Title: Small ribosomal subunit protein eS1 (RPS3A), Plasmodium falciparum [O97313]

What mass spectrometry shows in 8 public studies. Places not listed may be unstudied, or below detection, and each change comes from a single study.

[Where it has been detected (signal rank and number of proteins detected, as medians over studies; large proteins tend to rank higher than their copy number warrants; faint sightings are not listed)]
- cultured cells; #95 of 3500 (3 studies, 38 to 220)
- asexual blood stage (Plasmodium falciparum with Homo sapiens); #180 of 5900 (1 study)
- ookinetes; #100 of 1400 (1 study)
- stage V gametocytes; #160 of 2300 (1 study)
- gametocytes; #320 of 3300 (2 studies, 150 to 490)

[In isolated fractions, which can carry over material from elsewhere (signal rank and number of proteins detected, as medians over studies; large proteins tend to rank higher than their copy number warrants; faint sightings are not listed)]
- gametocytes, 45-60% sucrose fraction; #150 of 1700 (1 study)
- gametocytes, 25-35% sucrose fraction; #220 of 1600 (1 study)
- gametocytes, 35-45% sucrose fraction; #250 of 1700 (1 study)

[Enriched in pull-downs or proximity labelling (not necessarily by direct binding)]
- Md1-TurboID with biotin vs untagged wild type, in streptavidin pull-downs from Plasmodium falciparum NF54 gametocytes: 6.2x (n=3)